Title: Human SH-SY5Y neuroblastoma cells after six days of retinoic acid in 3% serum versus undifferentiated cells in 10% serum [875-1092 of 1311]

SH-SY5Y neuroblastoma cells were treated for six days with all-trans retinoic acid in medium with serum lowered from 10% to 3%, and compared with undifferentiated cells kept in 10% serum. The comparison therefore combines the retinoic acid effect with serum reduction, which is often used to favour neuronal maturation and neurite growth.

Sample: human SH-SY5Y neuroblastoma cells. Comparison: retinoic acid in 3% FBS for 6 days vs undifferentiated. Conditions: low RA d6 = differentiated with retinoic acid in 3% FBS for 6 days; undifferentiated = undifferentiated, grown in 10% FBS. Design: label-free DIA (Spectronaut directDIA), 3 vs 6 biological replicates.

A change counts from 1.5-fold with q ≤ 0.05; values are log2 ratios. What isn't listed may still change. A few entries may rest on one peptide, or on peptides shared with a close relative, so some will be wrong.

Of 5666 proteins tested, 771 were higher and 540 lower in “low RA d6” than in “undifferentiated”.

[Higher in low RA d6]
AK4 (Adenylate kinase 4, mitochondrial): +1.0, 3/3 agree; ATP13A1 (Endoplasmic reticulum transmembrane helix translocase): +1.0, 3/3 agree; DHCR24 (Delta(24)-sterol reductase): +1.0, 3/3 agree; FLOT2 (Flotillin-2): +1.0, 3/3 agree; ACE (Angiotensin-converting enzyme): +1.0, 3/3 agree; CD47 (Leukocyte surface antigen CD47): +1.0, 3/3 agree; NPC2 (NPC intracellular cholesterol transporter 2): +1.0, 3/3 agree; ANO6 (Anoctamin-6): +1.0, 3/3 agree; HADHB (Trifunctional enzyme subunit beta, mitochondrial): +1.0, 3/3 agree; MMP15 (Matrix metalloproteinase-15): +1.0, 3/3 agree; DIAPH1 (Protein diaphanous homolog 1): +1.0, 3/3 agree; DNAJC3 (DnaJ homolog subfamily C member 3): +1.0, 3/3 agree; ARMCX3 (Armadillo repeat-containing X-linked protein 3): +1.0, 3/3 agree; RAB4B (Ras-related protein Rab-4B): +1.0, 3/3 agree; NIT1 (Deaminated glutathione amidase): +1.0, 3/3 agree; GOLGA5 (Golgin subfamily A member 5): +1.0, 3/3 agree; FSD1L (FSD1-like protein): +1.0, 3/3 agree; NCALD (Neurocalcin-delta): +1.0, 3/3 agree; H6PD (GDH/6PGL endoplasmic bifunctional protein): +1.0, 3/3 agree.
CANX (Calnexin): +1.0, 3/3 agree; ASAP1 (Arf-GAP with SH3 domain, ANK repeat and PH domain-containing protein 1): +1.0, 3/3 agree; CACNA2D1 (Voltage-dependent calcium channel subunit alpha-2/delta-1): +1.0, 3/3 agree; RUSF1 (RUS family member 1): +1.0, 3/3 agree; ISYNA1 (Inositol-3-phosphate synthase 1): +1.0, 3/3 agree; NUCB2 (Nucleobindin-2): +1.0, 3/3 agree; MRPL40 (Large ribosomal subunit protein mL40): +1.0, 3/3 agree; COL6A2 (Collagen alpha-2(VI) chain): +1.0, 3/3 agree; MT-CO2 (Cytochrome c oxidase subunit 2): +1.0, 3/3 agree; SDF2L1 (Stromal cell-derived factor 2-like protein 1): +1.0, 3/3 agree; FUCA1 (Tissue alpha-L-fucosidase): +1.0, 3/3 agree; NOTCH2 (Neurogenic locus notch homolog protein 2): +1.0, 3/3 agree; STX1A (Syntaxin-1A): +1.0, 3/3 agree; DECR2 (Peroxisomal 2,4-dienoyl-CoA reductase [(3E)-enoyl-CoA-producing]): +1.0, 3/3 agree; TLE3 (Transducin-like enhancer protein 3): +1.0, 3/3 agree; EEFSEC (Selenocysteine-specific elongation factor): +1.0, 3/3 agree; PTGFRN (Prostaglandin F2 receptor negative regulator): +1.0, 3/3 agree; MAN2C1 (Alpha-mannosidase 2C1): +1.0, 3/3 agree; ERLIN1 (Erlin-1): +1.0, 3/3 agree.
PSAP (Prosaposin): +1.0, 3/3 agree; ALG2 (Alpha-1,3/1,6-mannosyltransferase ALG2): +1.0, 3/3 agree; MTCL3 (Microtubule cross-linking factor 3): +1.0, 3/3 agree; HEBP1 (Heme-binding protein 1): +0.9, 3/3 agree; GLA (Alpha-galactosidase A): +0.9, 3/3 agree; RAB23 (Ras-related protein Rab-23): +0.9, 3/3 agree; HEXA (Beta-hexosaminidase subunit alpha): +0.9, 3/3 agree; ECI1 (Enoyl-CoA delta isomerase 1, mitochondrial): +0.9, 3/3 agree; NDUFA12 (NADH dehydrogenase [ubiquinone] 1 alpha subcomplex subunit 12): +0.9, 3/3 agree; L1CAM (Neural cell adhesion molecule L1): +0.9, 3/3 agree; KIF22 (Kinesin-like protein KIF22): +0.9, 3/3 agree; KIF3B (Kinesin-like protein KIF3B): +0.9, 3/3 agree; NDUFA7 (NADH dehydrogenase [ubiquinone] 1 alpha subcomplex subunit 7): +0.9, 3/3 agree; LPCAT1 (Lysophosphatidylcholine acyltransferase 1): +0.9, 3/3 agree; SLC25A6 (ADP/ATP translocase 3): +0.9, 3/3 agree; RRBP1 (Ribosome-binding protein 1): +0.9, 3/3 agree; ATE1 (Arginyl-tRNA--protein transferase 1): +0.9, 3/3 agree; SCPEP1 (Retinoid-inducible serine carboxypeptidase): +0.9, 3/3 agree; SLC27A3 (Long-chain fatty acid transport protein 3): +0.9, 3/3 agree.
TRAPPC9 (Trafficking protein particle complex subunit 9): +0.9, 3/3 agree; GOLM2 (Protein GOLM2): +0.9, 3/3 agree; IDH3B (Isocitrate dehydrogenase [NAD] subunit beta, mitochondrial): +0.9, 3/3 agree; PTPRA (Receptor-type tyrosine-protein phosphatase alpha): +0.9, 2/2 agree; IDH3G (Isocitrate dehydrogenase [NAD] subunit gamma, mitochondrial): +0.9, 3/3 agree; SPTLC2 (Serine palmitoyltransferase 2): +0.9, 3/3 agree; REEP5 (Receptor expression-enhancing protein 5): +0.9, 3/3 agree; GNA11 (Guanine nucleotide-binding protein subunit alpha-11): +0.9, 3/3 agree; GNAQ (Guanine nucleotide-binding protein G(q) subunit alpha): +0.9, 3/3 agree; NDRG2 (Protein NDRG2): +0.9, 3/3 agree; PCDHB18P/PCDHB16/PCDHB8/… (Putative protocadherin beta-18): +0.9, 3/3 agree; CELF3 (CUGBP Elav-like family member 3): +0.9, 3/3 agree; GCH1 (GTP cyclohydrolase 1): +0.9, 3/3 agree; SGSH (N-sulphoglucosamine sulphohydrolase): +0.9, 3/3 agree; ARSB (Arylsulfatase B): +0.9, 3/3 agree; FNBP1 (Formin-binding protein 1): +0.9, 3/3 agree; PPFIA3 (Liprin-alpha-3): +0.9, 3/3 agree; GALC (Galactocerebrosidase): +0.9, 3/3 agree; PRORP (Mitochondrial ribonuclease P catalytic subunit): +0.9, 3/3 agree.
BASP1 (Brain acid soluble protein 1): +0.9, 3/3 agree; SEC11A (Signal peptidase complex catalytic subunit SEC11A): +0.9, 3/3 agree; RRAS (Ras-related protein R-Ras): +0.9, 3/3 agree; CDCA5 (Sororin): +0.9, 3/3 agree; FLOT1 (Flotillin-1): +0.9, 3/3 agree; CPNE2 (Copine-2): +0.9, 3/3 agree; SFXN1 (Sideroflexin-1): +0.9, 3/3 agree; ERGIC1 (Endoplasmic reticulum-Golgi intermediate compartment protein 1): +0.9, 3/3 agree; FDXR (NADPH:adrenodoxin oxidoreductase, mitochondrial): +0.9, 3/3 agree; ATP1B1 (Sodium/potassium-transporting ATPase subunit beta-1): +0.9, 3/3 agree; DMXL2 (DmX-like protein 2): +0.9, 3/3 agree; CPD (Carboxypeptidase D): +0.9, 3/3 agree; AGK (Acylglycerol kinase, mitochondrial): +0.9, 3/3 agree; ACP2 (Lysosomal acid phosphatase): +0.9, 3/3 agree; ETHE1 (Persulfide dioxygenase ETHE1, mitochondrial): +0.9, 3/3 agree; STXBP3 (Syntaxin-binding protein 3): +0.9, 3/3 agree; MAP1LC3A (Microtubule-associated protein 1 light chain 3 alpha): +0.9, 3/3 agree; PLBD2 (Putative phospholipase B-like 2): +0.9, 3/3 agree; NDUFB5 (NADH dehydrogenase [ubiquinone] 1 beta subcomplex subunit 5, mitochondrial): +0.9, 3/3 agree.
AMDHD2 (N-acetylglucosamine-6-phosphate deacetylase): +0.9, 3/3 agree; SEPTIN6 (Septin-6): +0.9, 3/3 agree; NSF (Vesicle-fusing ATPase): +0.9, 3/3 agree; PLXNA2 (Plexin-A2): +0.9, 3/3 agree; RAB3A (Ras-related protein Rab-3A): +0.8, 3/3 agree; ABCB6 (ATP-binding cassette sub-family B member 6): +0.8, 3/3 agree; HMGCL (Hydroxymethylglutaryl-CoA lyase, mitochondrial): +0.8, 3/3 agree; MRC2 (C-type mannose receptor 2): +0.8, 3/3 agree; COX17 (Cytochrome c oxidase copper chaperone): +0.8, 3/3 agree; POGZ (Pogo transposable element with ZNF domain): +0.8, 3/3 agree; SP4 (Transcription factor Sp4): +0.8, 3/3 agree; GNAI2 (Guanine nucleotide-binding protein G(i) subunit alpha-2): +0.8, 3/3 agree; DYNLL2 (Dynein light chain 2, cytoplasmic): +0.8, 3/3 agree; KTN1 (Kinectin): +0.8, 3/3 agree; HDHD3 (Haloacid dehalogenase-like hydrolase domain-containing protein 3): +0.8, 3/3 agree; CTSL (Procathepsin L): +0.8, 3/3 agree; PHF20L1 (PHD finger protein 20-like protein 1): +0.8, 3/3 agree; CNN2 (Calponin-2): +0.8, 3/3 agree; GUSB (Beta-glucuronidase): +0.8, 3/3 agree.
DBH (Dopamine beta-hydroxylase): +0.8, 3/3 agree.

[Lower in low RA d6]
SAAL1 (Protein SAAL1): -0.7, 3/3 agree; CDC123 (Translation initiation factor eIF2 assembly protein): -0.7, 3/3 agree; GRWD1 (Glutamate-rich WD repeat-containing protein 1): -0.7, 3/3 agree; UBFD1 (Ubiquitin domain-containing protein UBFD1): -0.7, 3/3 agree; GAR1 (H/ACA ribonucleoprotein complex subunit 1): -0.7, 3/3 agree; RAD18 (E3 ubiquitin-protein ligase RAD18): -0.7, 3/3 agree; NRDC (Nardilysin): -0.7, 3/3 agree; COPE (Coatomer subunit epsilon): -0.7, 3/3 agree; PRDX1 (Peroxiredoxin-1): -0.7, 3/3 agree; PHYHIP (Phytanoyl-CoA hydroxylase-interacting protein): -0.7, 3/3 agree; IMPDH1 (Inosine-5'-monophosphate dehydrogenase 1): -0.7, 3/3 agree; RPL35A (Large ribosomal subunit protein eL33): -0.7, 3/3 agree; RPL37A (Large ribosomal subunit protein eL43): -0.7, 3/3 agree; YTHDF2 (YTH domain-containing family protein 2): -0.7, 3/3 agree; ELP1 (Elongator complex protein 1): -0.7, 3/3 agree; CSDE1 (Cold shock domain-containing protein E1): -0.7, 3/3 agree; RPL31 (Large ribosomal subunit protein eL31): -0.7, 3/3 agree; DDI2 (Protein DDI1 homolog 2): -0.7, 3/3 agree.
GPN3 (GPN-loop GTPase 3): -0.7, 3/3 agree; HNRNPUL1 (Heterogeneous nuclear ribonucleoprotein U-like protein 1): -0.7, 3/3 agree; VAV2 (Guanine nucleotide exchange factor VAV2): -0.7, 3/3 agree; CBS (Cystathionine beta-synthase): -0.7, 3/3 agree; RIBC2 (RIB43A-like with coiled-coils protein 2): -0.7, 3/3 agree; DDX10 (Probable ATP-dependent RNA helicase DDX10): -0.7, 3/3 agree; GPX1 (Glutathione peroxidase 1): -0.7, 3/3 agree; PAK1IP1 (p21-activated protein kinase-interacting protein 1): -0.7, 3/3 agree; EXOSC4 (Exosome complex component RRP41): -0.7, 3/3 agree; ALDOA (Fructose-bisphosphate aldolase A): -0.7, 3/3 agree; HSPH1 (Heat shock protein 105 kDa): -0.7, 3/3 agree; MED15 (Mediator of RNA polymerase II transcription subunit 15): -0.7, 3/3 agree; GSKIP (GSK3B-interacting protein): -0.6, 3/3 agree; RRP8 (Ribosomal RNA-processing protein 8): -0.6, 3/3 agree; IPO7 (Importin-7): -0.6, 3/3 agree; CYGB (Cytoglobin): -0.6, 3/3 agree; TOM1L1 (TOM1-like protein 1): -0.6, 3/3 agree; ACP1 (Low molecular weight phosphotyrosine protein phosphatase): -0.6, 3/3 agree.
SSRP1 (FACT complex subunit SSRP1): -0.6, 3/3 agree; HNRNPF (Heterogeneous nuclear ribonucleoprotein F): -0.6, 3/3 agree; MYBBP1A (Myb-binding protein 1A): -0.6, 3/3 agree; SUMO2 (Small ubiquitin-related modifier 2): -0.6, 3/3 agree; FBL (rRNA 2'-O-methyltransferase fibrillarin): -0.6, 3/3 agree; CTPS1 (CTP synthase 1): -0.6, 3/3 agree; RPL13 (Large ribosomal subunit protein eL13): -0.6, 3/3 agree; RPS6 (Small ribosomal subunit protein eS6): -0.6, 3/3 agree; TMEM209 (Transmembrane protein 209): -0.6, 3/3 agree; HGH1 (Protein HGH1 homolog): -0.6, 3/3 agree; MAT2A (S-adenosylmethionine synthase isoform type-2): -0.6, 3/3 agree; HSPA8 (Heat shock cognate 71 kDa protein): -0.6, 3/3 agree; RNF113A (E3 ubiquitin-protein ligase RNF113A): -0.6, 3/3 agree; CDK1 (Cyclin-dependent kinase 1): -0.6, 3/3 agree; ASF1A (Histone chaperone ASF1A): -0.6, 3/3 agree; PTBP2 (Polypyrimidine tract-binding protein 2): -0.6, 3/3 agree; DDX19A (ATP-dependent RNA helicase DDX19A): -0.6, 3/3 agree; RPL4 (Large ribosomal subunit protein uL4): -0.6, 3/3 agree.
FNBP4 (Formin-binding protein 4): -0.6, 3/3 agree; EEF1D (Elongation factor 1-delta): -0.6, 3/3 agree; TSSC4 (U5 small nuclear ribonucleoprotein TSSC4): -0.6, 3/3 agree; LUC7L (Putative RNA-binding protein Luc7-like 1): -0.6, 3/3 agree; RTL1 (Retrotransposon-like protein 1): -0.6, 3/3 agree; VPS26B (Vacuolar protein sorting-associated protein 26B): -0.6, 3/3 agree; MAD2L1 (Mitotic spindle assembly checkpoint protein MAD2A): -0.6, 3/3 agree; NME1-NME2 (Nucleoside diphosphate kinase): -0.6, 3/3 agree; ADI1 (Acireductone dioxygenase): -0.6, 3/3 agree; RPS9 (Small ribosomal subunit protein uS4): -0.6, 3/3 agree; DHFR (Dihydrofolate reductase): -0.6, 3/3 agree; HTATSF1 (17S U2 SnRNP complex component HTATSF1): -0.6, 3/3 agree; CCDC25 (Coiled-coil domain-containing protein 25): -0.6, 3/3 agree; DDX50 (ATP-dependent RNA helicase DDX50): -0.6, 3/3 agree; LIMD2 (LIM domain-containing protein 2): -0.6, 3/3 agree; GSTP1 (Glutathione S-transferase P): -0.6, 3/3 agree; PMF1 (Polyamine-modulated factor 1): -0.6, 3/3 agree; CAPN2 (Calpain-2 catalytic subunit): -0.6, 3/3 agree.
AAMP (Angio-associated migratory cell protein): -0.6, 3/3 agree; PREP (Prolyl endopeptidase): -0.6, 3/3 agree; PFDN6 (Prefoldin subunit 6): -0.6, 3/3 agree; TCOF1 (Treacle protein): -0.6, 3/3 agree; ZRANB2 (Zinc finger Ran-binding domain-containing protein 2): -0.6, 3/3 agree; RPL10 (Large ribosomal subunit protein uL16): -0.6, 3/3 agree; ELP2 (Elongator complex protein 2): -0.6, 3/3 agree; ACY1 (Aminoacylase-1): -0.6, 3/3 agree; DNPH1 (5-hydroxymethyl-dUMP N-hydrolase): -0.6, 3/3 agree; GEMIN5 (Gem-associated protein 5): -0.6, 3/3 agree; PRMT8 (Protein arginine N-methyltransferase 8): -0.6, 3/3 agree; SLC11A2 (Natural resistance-associated macrophage protein 2): -0.6, 3/3 agree; EIF4H (Eukaryotic translation initiation factor 4H): -0.6, 3/3 agree; PCNP (PEST proteolytic signal-containing nuclear protein): -0.6, 3/3 agree; EIF2B3 (Translation initiation factor eIF2B subunit gamma): -0.6, 3/3 agree; TCF3 (Transcription factor E2-alpha): -0.6, 3/3 agree; CEBPZ (CCAAT/enhancer-binding protein zeta): -0.6, 3/3 agree; EIF3A (Eukaryotic translation initiation factor 3 subunit A): -0.6, 3/3 agree.
SRRM2 (Serine/arginine repetitive matrix protein 2): -0.6, 3/3 agree; TXLNA (Alpha-taxilin): -0.6, 3/3 agree; SURF6 (Surfeit locus protein 6): -0.6, 3/3 agree; LUC7L3 (Luc7-like protein 3): -0.6, 3/3 agree; PABPC1 (Polyadenylate-binding protein 1): -0.6, 3/3 agree; RPL19 (Large ribosomal subunit protein eL19): -0.6, 3/3 agree; CWC27 (Spliceosome-associated protein CWC27 homolog): -0.6, 3/3 agree; RPSA (Small ribosomal subunit protein uS2): -0.6, 3/3 agree; STK4 (Serine/threonine-protein kinase 4): -0.6, 3/3 agree; EIF3M (Eukaryotic translation initiation factor 3 subunit M): -0.6, 3/3 agree; TRAPPC2/TRAPPC2B (Trafficking protein particle complex subunit 2): -0.6, 2/2 agree; AACS (Acetoacetyl-CoA synthetase): -0.6, 3/3 agree; DIP2B (Disco-interacting protein 2 homolog B): -0.6, 3/3 agree.